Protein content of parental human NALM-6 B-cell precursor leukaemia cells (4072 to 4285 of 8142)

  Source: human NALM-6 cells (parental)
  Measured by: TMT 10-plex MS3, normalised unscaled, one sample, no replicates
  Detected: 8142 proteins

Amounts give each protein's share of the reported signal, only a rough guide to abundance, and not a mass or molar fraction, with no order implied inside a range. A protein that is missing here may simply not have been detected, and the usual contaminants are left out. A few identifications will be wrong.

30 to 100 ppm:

| Gene | Accession | Name |
| --- | --- | --- |
| ABAT | P80404 | 4-aminobutyrate aminotransferase, mitochondrial |
| ABCB8 | Q9NUT2 | Mitochondrial potassium channel ATP-binding subunit |
| ABHD17B | Q5VST6 | Alpha/beta hydrolase domain-containing protein 17B |
| AC007192.1 | GENCDS_ENST00000593731.1 |  |
| ACAD8 | Q9UKU7 | Isobutyryl-CoA dehydrogenase, mitochondrial |
| ACTR5 | Q9H9F9 | Actin-related protein 5 |
| ACTR8 | Q9H981 | Actin-related protein 8 |
| ADO | Q96SZ5 | 2-aminoethanethiol dioxygenase |
| AFF4 | Q9UHB7 | AF4/FMR2 family member 4 |
| AKT1 | P31749 | RAC-alpha serine/threonine-protein kinase |
| ALAD | P13716 | Delta-aminolevulinic acid dehydratase |
| ALDH2 | P05091 | Aldehyde dehydrogenase, mitochondrial |
| AP1G2 | O75843 | AP-1 complex subunit gamma-like 2 |
| AP3S1 | Q92572 | AP-3 complex subunit sigma-1 |
| APOBR | Q0VD83 | Apolipoprotein B receptor |
| ARL2BP | Q9Y2Y0 | ADP-ribosylation factor-like protein 2-binding protein |
| ARL3 | P36405 | ADP-ribosylation factor-like protein 3 |
| ARL6IP4 | Q66PJ3 | ADP-ribosylation factor-like protein 6-interacting protein 4 |
| ARMC1 | Q9NVT9 | Armadillo repeat-containing protein 1 |
| ATG4C | Q96DT6 | Cysteine protease ATG4C |
| ATG5 | Q9H1Y0 | Autophagy protein 5 |
| ATOX1 | O00244 | Copper transport protein ATOX1 |
| ATP6AP1 | Q15904 | V-type proton ATPase subunit S1 |
| ATP6V0A1 | Q93050 | V-type proton ATPase 116 kDa subunit a 1 |
| ATPAF2 | Q8N5M1 | ATP synthase mitochondrial F1 complex assembly factor 2 |
| BABAM2 | Q9NXR7 | BRISC and BRCA1-A complex member 2 |
| BACH1 | O14867 | Transcription regulator protein BACH1 |
| BAG4 | O95429 | BAG family molecular chaperone regulator 4 |
| BAIAP2 | Q9UQB8 | BAR/IMD domain-containing adapter protein 2 |
| BCL10 | O95999 | B-cell lymphoma/leukemia 10 |
| BCS1L | Q9Y276 | Mitochondrial chaperone BCS1 |
| BIRC5 | O15392 | Baculoviral IAP repeat-containing protein 5 |
| BLK | P51451 | Tyrosine-protein kinase Blk |
| BORCS6 | Q96GS4 | BLOC-1-related complex subunit 6 |
| BRCC3 | P46736 | Lys-63-specific deubiquitinase BRCC36 |
| C1orf198 | Q9H425 | Uncharacterized protein C1orf198 |
| CASP7 | P55210 | Caspase-7 |
| CCDC137 | Q6PK04 | Coiled-coil domain-containing protein 137 |
| CCDC82 | Q8N4S0 | Coiled-coil domain-containing protein 82 |
| CCNK | O75909 | Cyclin-K |
| CCNL2 | Q96S94 | Cyclin-L2 |
| CD19 | P15391 | B-lymphocyte antigen CD19 |
| CD55 | P08174 | Complement decay-accelerating factor |
| CDCA5 | Q96FF9 | Sororin |
| CENPK | Q9BS16 | Centromere protein K |
| CETN2 | P41208 | Centrin-2 |
| CHMP1B | Q7LBR1 | Charged multivesicular body protein 1b |
| CLEC16A | Q2KHT3 | Protein CLEC16A |
| CNOT11 | Q9UKZ1 | CCR4-NOT transcription complex subunit 11 |
| CNOT7 | Q9UIV1 | CCR4-NOT transcription complex subunit 7 |
| COMMD9 | Q9P000 | COMM domain-containing protein 9 |
| CSPP1 | Q1MSJ5 | Centrosome and spindle pole-associated protein 1 |
| CTSS | P25774 | Cathepsin S |
| CTU2 | Q2VPK5 | Cytoplasmic tRNA 2-thiolation protein 2 |
| CYP20A1 | Q6UW02 | Cytochrome P450 20A1 |
| DDRGK1 | Q96HY6 | DDRGK domain-containing protein 1 |
| DDT | P30046 | D-dopachrome decarboxylase |
| DGKH | Q86XP1 | Diacylglycerol kinase eta |
| DHRS4 | Q9BTZ2 | Dehydrogenase/reductase SDR family member 4 |
| DMD | P11532 | Dystrophin |
| DNAJC16 | Q9Y2G8 | DnaJ homolog subfamily C member 16 |
| DNAJC19 | Q96DA6 | Mitochondrial import inner membrane translocase subunit TIM14 |
| DOK1 | Q99704 | Docking protein 1 |
| DROSHA | Q9NRR4 | Ribonuclease 3 |
| DSP | P15924 | Desmoplakin |
| DUS1L | Q6P1R4 | tRNA-dihydrouridine(16/17) synthase [NAD(P)(+)]-like |
| DUSP11 | O75319 | RNA/RNP complex-1-interacting phosphatase |
| DYM | Q7RTS9 | Dymeclin |
| EML2 | O95834 | Echinoderm microtubule-associated protein-like 2 |
| EPG5 | Q9HCE0 | Ectopic P granules protein 5 homolog |
| FAM207A | GENCDS_ENST00000291634.10 | family with sequence similarity 207 member A |
| FER | P16591 | Tyrosine-protein kinase Fer |
| FLYWCH2 | Q96CP2 | FLYWCH family member 2 |
| GABARAP | O95166 | Gamma-aminobutyric acid receptor-associated protein |
| GADD45GIP1 | Q8TAE8 | Large ribosomal subunit protein mL64 |
| GAGE13 | Q4V321 | G antigen 13 |
| GEMIN2 | O14893 | Gem-associated protein 2 |
| GET4 | Q7L5D6 | Golgi to ER traffic protein 4 homolog |
| GGPS1 | O95749 | Geranylgeranyl pyrophosphate synthase |
| GMFB | P60983 | Glia maturation factor beta |
| GMPPA | Q96IJ6 | Mannose-1-phosphate guanylyltransferase regulatory subunit alpha |
| GNA11 | P29992 | Guanine nucleotide-binding protein subunit alpha-11 |
| GNAI3 | P08754 | Guanine nucleotide-binding protein G(i) subunit alpha-3 |
| GON4L | Q3T8J9 | GON-4-like protein |
| GPN1 | Q9HCN4 | GPN-loop GTPase 1 |
| GPX1 | P07203 | Glutathione peroxidase 1 |
| GTF2A1 | P52655 | Transcription initiation factor IIA subunit 1 |
| HEXIM1 | O94992 | Protein HEXIM1 |
| HPDL | Q96IR7 | 4-hydroxyphenylpyruvate dioxygenase-like protein |
| HTRA2 | O43464 | Serine protease HTRA2, mitochondrial |
| ING1 | Q9UK53 | Inhibitor of growth protein 1 |
| INTS14 | Q96SY0 | Integrator complex subunit 14 |
| IPO13 | O94829 | Importin-13 |
| IRF3 | Q14653 | Interferon regulatory factor 3 |
| KDM5B | Q9UGL1 | Lysine-specific demethylase 5B |
| KDSR | Q06136 | 3-ketodihydrosphingosine reductase |
| KTI12 | Q96EK9 | Protein KTI12 homolog |
| LAIR1 | Q6GTX8 | Leukocyte-associated immunoglobulin-like receptor 1 |
| LAMTOR1 | Q6IAA8 | Ragulator complex protein LAMTOR1 |
| LDLRAP1 | Q5SW96 | Low density lipoprotein receptor adapter protein 1 |
| LIN9 | Q5TKA1 | Protein lin-9 homolog |
| LMBRD2 | Q68DH5 | G-protein coupled receptor-associated protein LMBRD2 |
| LRIF1 | Q5T3J3 | Ligand-dependent nuclear receptor-interacting factor 1 |
| LRSAM1 | Q6UWE0 | E3 ubiquitin-protein ligase LRSAM1 |
| MAVS | Q7Z434 | Mitochondrial antiviral-signaling protein |
| MAX | P61244 | Protein max |
| MLX | Q9UH92 | Max-like protein X |
| MORF4L2 | Q15014 | Mortality factor 4-like protein 2 |
| MPG | P29372 | DNA-3-methyladenine glycosylase |
| MRPL24 | Q96A35 | Large ribosomal subunit protein uL24m |
| MRPL48 | Q96GC5 | Large ribosomal subunit protein mL48 |
| MTA3 | Q9BTC8 | Metastasis-associated protein MTA3 |
| MTMR1 | Q13613 | Phosphatidylinositol-3-phosphate phosphatase MTMR1 |
| MTO1 | Q9Y2Z2 | 5-taurinomethyluridine-[tRNA] synthase subunit MTO1, mitochondrial |
| MVB12A | Q96EY5 | Multivesicular body subunit 12A |
| MYO19 | Q96H55 | Unconventional myosin-XIX |
| NAF1 | Q96HR8 | H/ACA ribonucleoprotein complex non-core subunit NAF1 |
| NCBP2 | P52298 | Nuclear cap-binding protein subunit 2 |
| NCKIPSD | Q9NZQ3 | NCK-interacting protein with SH3 domain |
| NDUFA7 | O95182 | NADH dehydrogenase [ubiquinone] 1 alpha subcomplex subunit 7 |
| NDUFAF1 | Q9Y375 | Complex I intermediate-associated protein 30, mitochondrial |
| NDUFB7 | P17568 | NADH dehydrogenase [ubiquinone] 1 beta subcomplex subunit 7 |
| NDUFS5 | O43920 | NADH dehydrogenase [ubiquinone] iron-sulfur protein 5 |
| NDUFS6 | O75380 | NADH dehydrogenase [ubiquinone] iron-sulfur protein 6, mitochondrial |
| NEMP1 | O14524 | Nuclear envelope integral membrane protein 1 |
| NET1 | Q7Z628 | Neuroepithelial cell-transforming gene 1 protein |
| NHEJ1 | Q9H9Q4 | Non-homologous end-joining factor 1 |
| NPAT | Q14207 | Protein NPAT |
| NUFIP1 | Q9UHK0 | FMR1-interacting protein NUFIP1 |
| NUPL2 | GENCDS_ENST00000258742.9 | nucleoporin like 2 |
| OCIAD1 | Q9NX40 | OCIA domain-containing protein 1 |
| PATZ1 | Q9HBE1 | POZ-, AT hook-, and zinc finger-containing protein 1 |
| PCLAF | Q15004 | PCNA-associated factor |
| PGGT1B | P53609 | Geranylgeranyl transferase type-1 subunit beta |
| PI4KB | Q9UBF8 | Phosphatidylinositol 4-kinase beta |
| PISD | Q9UG56 | Phosphatidylserine decarboxylase proenzyme, mitochondrial |
| PLCD1 | P51178 | 1-phosphatidylinositol 4,5-bisphosphate phosphodiesterase delta-1 |
| PMS2 | P54278 | Mismatch repair endonuclease PMS2 |
| PNPO | Q9NVS9 | Pyridoxine-5'-phosphate oxidase |
| POLR2I | P36954 | DNA-directed RNA polymerase II subunit RPB9 |
| POP4 | O95707 | Ribonuclease P protein subunit p29 |
| PPOX | P50336 | Protoporphyrinogen oxidase |
| PROSER2 | Q86WR7 | Proline and serine-rich protein 2 |
| PRPS2 | P11908 | Ribose-phosphate pyrophosphokinase 2 |
| PTBP2 | Q9UKA9 | Polypyrimidine tract-binding protein 2 |
| PUDP | Q08623 | Pseudouridine-5'-phosphatase |
| RAB11B | Q15907 | Ras-related protein Rab-11B |
| RAB11FIP1 | Q6WKZ4 | Rab11 family-interacting protein 1 |
| RAB31 | Q13636 | Ras-related protein Rab-31 |
| RAB3IP | Q96QF0 | Rab-3A-interacting protein |
| RAB43 | Q86YS6 | Ras-related protein Rab-43 |
| RAB4A | P20338 | Ras-related protein Rab-4A |
| RAD51AP1 | Q96B01 | RAD51-associated protein 1 |
| RANBP10 | Q6VN20 | Ran-binding protein 10 |
| RBCK1 | Q9BYM8 | RanBP-type and C3HC4-type zinc finger-containing protein 1 |
| RC3H1 | Q5TC82 | Roquin-1 |
| RECQL4 | O94761 | ATP-dependent DNA helicase Q4 |
| RFK | Q969G6 | Riboflavin kinase |
| RIMS3 | Q9UJD0 | Regulating synaptic membrane exocytosis protein 3 |
| RIOK3 | O14730 | Serine/threonine-protein kinase RIO3 |
| RMI1 | Q9H9A7 | RecQ-mediated genome instability protein 1 |
| RMND1 | Q9NWS8 | Required for meiotic nuclear division protein 1 homolog |
| RPP40 | O75818 | Ribonuclease P protein subunit p40 |
| RPS6KA4 | O75676 | Ribosomal protein S6 kinase alpha-4 |
| RPUSD3 | Q6P087 | Mitochondrial mRNA pseudouridine synthase RPUSD3 |
| RRAGA | Q7L523 | Ras-related GTP-binding protein A |
| RSL24D1 | Q9UHA3 | Probable ribosome biogenesis protein RLP24 |
| RSPRY1 | Q96DX4 | RING finger and SPRY domain-containing protein 1 |
| RTTN | Q86VV8 | Rotatin |
| SCRN2 | Q96FV2 | Secernin-2 |
| SDR39U1 | Q9NRG7 | Epimerase family protein SDR39U1 |
| SEC61B | P60468 | Protein transport protein Sec61 subunit beta |
| SELENBP1 | Q13228 | Methanethiol oxidase |
| SENP6 | Q9GZR1 | Sentrin-specific protease 6 |
| SF3B5 | Q9BWJ5 | Splicing factor 3B subunit 5 |
| SH3GLB1 | Q9Y371 | Endophilin-B1 |
| SLC1A4 | P43007 | Neutral amino acid transporter A |
| SLC29A1 | Q99808 | Equilibrative nucleoside transporter 1 |
| SNX3 | O60493 | Sorting nexin-3 |
| SORT1 | Q99523 | Sortilin |
| SRP19 | P09132 | Signal recognition particle 19 kDa protein |
| STIM1 | Q13586 | Stromal interaction molecule 1 |
| TAMM41 | Q96BW9 | Phosphatidate cytidylyltransferase, mitochondrial |
| TAOK1 | Q7L7X3 | Serine/threonine-protein kinase TAO1 |
| TBCC | Q15814 | Tubulin-specific chaperone C |
| TIMM23 | O14925 | Mitochondrial import inner membrane translocase subunit Tim23 |
| TMED7-TICAM2 | GENCDS_ENST00000282382.8 | TMED7-TICAM2 readthrough |
| TMEM131L | A2VDJ0 | Transmembrane protein 131-like |
| TOM1 | O60784 | Target of Myb1 membrane trafficking protein |
| TRAF3IP2 | O43734 | E3 ubiquitin ligase TRAF3IP2 |
| TRAPPC2L | Q9UL33 | Trafficking protein particle complex subunit 2-like protein |
| TRAPPC4 | Q9Y296 | Trafficking protein particle complex subunit 4 |
| TRAPPC9 | Q96Q05 | Trafficking protein particle complex subunit 9 |
| TRIM41 | Q8WV44 | E3 ubiquitin-protein ligase TRIM41 |
| TST | Q16762 | Thiosulfate sulfurtransferase |
| TTC33 | Q6PID6 | Tetratricopeptide repeat protein 33 |
| TUBGCP6 | Q96RT7 | Gamma-tubulin complex component 6 |
| TWF1 | Q12792 | Twinfilin-1 |
| UBAC2 | Q8NBM4 | Ubiquitin-associated domain-containing protein 2 |
| UBQLN2 | Q9UHD9 | Ubiquilin-2 |
| USF2 | Q15853 | Upstream stimulatory factor 2 |
| USP42 | Q9H9J4 | Ubiquitin carboxyl-terminal hydrolase 42 |
| UXS1 | Q8NBZ7 | UDP-glucuronic acid decarboxylase 1 |
| WARS2 | Q9UGM6 | Tryptophan--tRNA ligase, mitochondrial |
| WASHC2A | Q641Q2 | WASH complex subunit 2A |
| XPNPEP3 | Q9NQH7 | Xaa-Pro aminopeptidase 3 |
| ZADH2 | GENCDS_ENST00000322342.3 | zinc binding alcohol dehydrogenase domain containing 2 |
| ZBTB40 | Q9NUA8 | Zinc finger and BTB domain-containing protein 40 |
| ZDHHC5 | Q9C0B5 | Palmitoyltransferase ZDHHC5 |
| ZFAND1 | Q8TCF1 | AN1-type zinc finger protein 1 |
| ZFP91 | Q96JP5 | E3 ubiquitin-protein ligase ZFP91 |
| ZFX | P17010 | Zinc finger X-chromosomal protein |
| ZNF131 | P52739 | Zinc finger protein 131 |
| ZYX | Q15942 | Zyxin |